Escherichia coli Ras-like GTPase YcjX (ycjX)

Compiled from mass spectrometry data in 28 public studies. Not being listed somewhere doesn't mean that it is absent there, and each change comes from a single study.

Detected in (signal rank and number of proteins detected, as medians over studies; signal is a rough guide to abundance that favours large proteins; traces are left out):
- cultured cells (Escherichia coli with Escherichia virus T7): #1000 of 2700 (1 study)
- cultured cells (Escherichia coli with Piromyces finnis): #1000 of 1600 (1 study)
- cultured cells: #1200 of 2100 (23 studies, middle half 940 to 1400)
- biofilm: #1300 of 2400 (1 study)

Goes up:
- Escherichia coli BW25113 cultures carrying the pMW118 vector | CP4-57 prophage deletion vs wild type, both with pMW118 vector | 1.7x (n=3)
- Escherichia coli BW25113 cultures carrying the pMW118 vector | ssrA deletion vs wild type, both with pMW118 vector | 1.6x (n=3)
- Escherichia coli K-12 cells | editing-deficient IleRS vs wild-type IleRS, both with clpB deletion and valine added | 4.6x (n=4)
- Escherichia coli K-12 cells | editing-deficient IleRS vs wild-type IleRS, both with clpB deletion and norvaline added | 3.8x (n=4)
- Escherichia coli K-12 cells | valine added vs no addition, editing-deficient IleRS with clpB deletion | 3.1x (n=4)
- Escherichia coli K-12 cells | norvaline added vs no addition, editing-deficient IleRS with clpB deletion | 3x (n=4); this study has 2 more such comparisons
- Escherichia coli K-12 DH5α cells grown in M9LB medium | early stationary phase vs exponential phase | 1.5x (n=3)
- OOPS interphase (protein-RNA adducts) from UV-cross-linked Escherichia coli K-12 DH5α cells grown in M9LB medium | early stationary phase vs exponential phase | 2.4x (n=3)
- Escherichia coli K-12 MG1655 cultures | lon E240K suppressor vs rnpA49 parent, both at 40 C | 1.5x (n=2)

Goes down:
- engineered formatotrophic Escherichia coli K4 strains | evolved K4Me2 vs K4e parental strain | 4.1x (n=3)